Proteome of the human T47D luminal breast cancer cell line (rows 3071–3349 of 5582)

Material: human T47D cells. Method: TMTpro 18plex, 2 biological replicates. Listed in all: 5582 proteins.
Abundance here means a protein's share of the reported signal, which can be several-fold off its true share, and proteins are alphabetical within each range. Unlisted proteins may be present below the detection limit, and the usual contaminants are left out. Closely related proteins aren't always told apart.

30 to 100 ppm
  ACOX3 [O15254]
  ACTR6 [Q9GZN1]
  ADGRE5 [P48960]
  ADI1 [Q9BV57]
  ADIRF [Q15847]
  AJUBA [Q96IF1]
  AKAP8L [Q9ULX6]
  AKR7A2 [O43488]
  AMDHD2 [Q9Y303]
  ANAPC2 [Q9UJX6]
  ANO10 [Q9NW15]
  AP4E1 [Q9UPM8]
  APP [P05067]
  ARF5 [P84085]
  ARL5B [Q96KC2]
  ATG3 [Q9NT62]
  ATP1B1 [P05026]
  ATP6V1F [Q16864]
  AVEN [Q9NQS1]
  BAG1 [Q99933]
  BAK1 [Q16611]
  BAZ2A [Q9UIF9]
  BLOC1S1 [P78537]
  BRD1 [O95696]
  BRD7 [Q9NPI1]
  BRD8 [Q9H0E9]
  C19orf53 [Q9UNZ5]
  CARHSP1 [Q9Y2V2]
  CASZ1 [Q86V15]
  CCDC137 [Q6PK04]
  CCDC91 [Q7Z6B0]
  CD82 [P27701]
  CDC25C [P30307]
  CDC42BPG [Q6DT37]
  CDH1 [P12830]
  CDK9 [P50750]
  CDKAL1 [Q5VV42]
  CFL2 [Q9Y281]
  CHAF1B [Q13112]
  CHMP3 [Q9Y3E7]
  CLNS1A [P54105]
  CLPB [Q9H078]
  CLTA [P09496]
  CMPK1 [P30085]
  COG6 [Q9Y2V7]
  COG8 [Q96MW5]
  COPS7B [Q9H9Q2]
  CRELD1 [Q96HD1]
  CSNK1G1 [Q9HCP0]
  CYB5A [P00167]
  CYC1 [P08574]
  DAAM1 [Q9Y4D1]
  DBI [P07108]
  DCAF7 [P61962]
  DDAH2 [O95865]
  DDX19B [Q9UMR2]
  DHRS1 [Q96LJ7]
  DNAJB6 [O75190]
  DNAJC9 [Q8WXX5]
  DOCK9 [Q9BZ29]
  DTD1 [Q8TEA8]
  DUSP12 [Q9UNI6]
  DUSP23 [Q9BVJ7]
  EAF1 [Q96JC9]
  ECD [O95905]
  EHBP1 [Q8NDI1]
  EIF3K [Q9UBQ5]
  ELMO3 [Q96BJ8]
  EMC7 [Q9NPA0]
  ENO2 [P09104]
  EP400 [Q96L91]
  EPHX2 [P34913]
  EPM2AIP1 [Q7L775]
  EPS8 [Q12929]
  ERCC2 [P18074]
  ERCC4 [Q92889]
  FAR1 [Q8WVX9]
  FN3KRP [Q9HA64]
  FNDC3B [Q53EP0]
  GADD45GIP1 [Q8TAE8]
  GATC [O43716]
  GCC2 [Q8IWJ2]
  GGA3 [Q9NZ52]
  GGCX [P38435]
  GLUL [P15104]
  GNPDA2 [Q8TDQ7]
  GOLIM4 [O00461]
  GORASP2 [Q9H8Y8]
  GPATCH8 [Q9UKJ3]
  GRK2 [P25098]
  GTPBP1 [O00178]
  HNRNPH2 [P55795]
  HSF1 [Q00613]
  IFIH1 [Q9BYX4]
  IGSF3 [O75054]
  IMPA1 [P29218]
  INTS11 [Q5TA45]
  IWS1 [Q96ST2]
  JMY [Q8N9B5]
  KCTD10 [Q9H3F6]
  KHDRBS1 [Q07666]
  KIF3B [O15066]
  KRAS [P01116]
  LAMTOR2 [Q9Y2Q5]
  LAMTOR5 [O43504]
  LIG4 [P49917]
  LNPK [Q9C0E8]
  LRATD2 [Q96KN1]
  LSM8 [O95777]
  LYPLAL1 [Q5VWZ2]
  MAPK3 [P27361]
  MAPKAPK2 [P49137]
  MBD2 [Q9UBB5]
  MCM3AP [O60318]
  MED27 [Q6P2C8]
  MEN1 [O00255]
  METTL15 [A6NJ78]
  MEX3D [Q86XN8]
  MIOS [Q9NXC5]
  MISP [Q8IVT2]
  MKNK1 [Q9BUB5]
  MRI1 [Q9BV20]
  MRPL24 [Q96A35]
  MRPL30 [Q8TCC3]
  MRPL53 [Q96EL3]
  MRPS15 [P82914]
  MRPS18C [Q9Y3D5]
  MTAP [Q13126]
  MTERF3 [Q96E29]
  MTFR1L [Q9H019]
  MTIF3 [Q9H2K0]
  MTX2 [O75431]
  MYDGF [Q969H8]
  NAA10 [P41227]
  NCBP3 [Q53F19]
  NCK1 [P16333]
  NDUFA5 [Q16718]
  NDUFA6 [P56556]
  NDUFAF2 [Q8N183]
  NDUFS7 [O75251]
  NECAP1 [Q8NC96]
  NENF [Q9UMX5]
  NEPRO [Q6NW34]
  NFS1 [Q9Y697]
  NFXL1 [Q6ZNB6]
  NGLY1 [Q96IV0]
  NISCH [Q9Y2I1]
  NOL7 [Q9UMY1]
  NOL9 [Q5SY16]
  NPC1 [O15118]
  NPRL3 [Q12980]
  NSD1 [Q96L73]
  NUDT12 [Q9BQG2]
  NUP58 [Q9BVL2]
  OCIAD1 [Q9NX40]
  OSGEP [Q9NPF4]
  OTUD7B [Q6GQQ9]
  PABPN1 [Q86U42]
  PADI2 [Q9Y2J8]
  PARD6B [Q9BYG5]
  PARG [Q86W56]
  PAWR [Q96IZ0]
  PCF11 [O94913]
  PCLAF [Q15004]
  PHF14 [O94880]
  PHKA1 [P46020]
  PIGK [Q92643]
  PIK3CA [P42336]
  PIP5K1A [Q99755]
  PKN1 [Q16512]
  PLD3 [Q8IV08]
  POLD2 [P49005]
  POLE [Q07864]
  POLR1C [O15160]
  POU2F1 [P14859]
  PPP1R8 [Q12972]
  PPP3CA [Q08209]
  PPP6R1 [Q9UPN7]
  PRAF2 [O60831]
  PSMB7 [Q99436]
  PSMG1 [O95456]
  PTDSS1 [P48651]
  PXDN [Q92626]
  PXK [Q7Z7A4]
  RAB30 [Q15771]
  RAB38 [P57729]
  RABGEF1 [Q9UJ41]
  RABL3 [Q5HYI8]
  RAD54B [Q9Y620]
  RALA [P11233]
  RALGPS2 [Q86X27]
  RASA3 [Q14644]
  RAVER1 [Q8IY67]
  RBBP6 [Q7Z6E9]
  RBM42 [Q9BTD8]
  RBPJ [Q06330]
  RDH13 [Q8NBN7]
  RGS10 [O43665]
  RIOK3 [O14730]
  RPS6KB1 [P23443]
  RTKN [Q9BST9]
  RTN2 [O75298]
  RTN3 [O95197]
  SAAL1 [Q96ER3]
  SAP30BP [Q9UHR5]
  SAR1A [Q9NR31]
  SCAMP3 [O14828]
  SCPEP1 [Q9HB40]
  SDHC [Q99643]
  SEH1L [Q96EE3]
  SEPTIN10 [Q9P0V9]
  SETX [Q7Z333]
  SH3PXD2B [A1X283]
  SIPA1L3 [O60292]
  SLC12A2 [P55011]
  SMARCD1 [Q96GM5]
  SMARCD2 [Q92925]
  SNCG [O76070]
  SNX9 [Q9Y5X1]
  SOS1 [Q07889]
  SPDL1 [Q96EA4]
  SPG21 [Q9NZD8]
  SPOUT1 [Q5T280]
  SRC [P12931]
  STAM2 [O75886]
  STAP2 [Q9UGK3]
  STX8 [Q9UNK0]
  SUGP1 [Q8IWZ8]
  SURF2 [Q15527]
  SUZ12 [Q15022]
  SWAP70 [Q9UH65]
  TAB1 [Q15750]
  TACSTD2 [P09758]
  TANC2 [Q9HCD6]
  TBC1D4 [O60343]
  TBCK [Q8TEA7]
  TBK1 [Q9UHD2]
  TEX264 [Q9Y6I9]
  TIAL1 [Q01085]
  TIMM8A [O60220]
  TLCD4 [Q96MV1]
  TMA16 [Q96EY4]
  TMEM209 [Q96SK2]
  TOE1 [Q96GM8]
  TOR1A [O14656]
  TOR1AIP2 [Q8NFQ8]
  TPM3 [P06753]
  TPP1 [O14773]
  TRIM56 [Q9BRZ2]
  TRMT1 [Q9NXH9]
  TSR2 [Q969E8]
  TTI2 [Q6NXR4]
  UBE2V2 [Q15819]
  UTP11 [Q9Y3A2]
  VARS2 [Q5ST30]
  VPS26C [O14972]
  WASF2 [Q9Y6W5]
  WASHC3 [Q9Y3C0]
  WASL [O00401]
  WDR18 [Q9BV38]
  WDR47 [O94967]
  WDR81 [Q562E7]
  XPC [Q01831]
  XRCC4 [Q13426]
  XXYLT1 [Q8NBI6]
  YIPF3 [Q9GZM5]
  YRDC [Q86U90]
  YTHDC1 [Q96MU7]
  YTHDF1 [Q9BYJ9]
  YY1 [P25490]
  ZC3H13 [Q5T200]
  ZC3HAV1 [Q7Z2W4]
  ZFPL1 [O95159]
  ZNF217 [O75362]
  ZNF280C [Q8ND82]
  ZNF326 [Q5BKZ1]
  ZNF512B [Q96KM6]
  ZNF598 [Q86UK7]
  ZNF830 [Q96NB3]